Title: STK11IP, Serine/threonine-protein kinase 11-interacting protein, Sus scrofa

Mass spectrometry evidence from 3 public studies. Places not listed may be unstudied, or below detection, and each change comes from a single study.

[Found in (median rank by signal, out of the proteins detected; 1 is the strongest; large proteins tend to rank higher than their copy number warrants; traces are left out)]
- anterior pituitary cells | rank 3400 of 6400 (1 study)
- pituitary gland | rank 3900 of 6400 (1 study)
- pancreatic ductal organoids | rank 5500 of 8300 (1 study)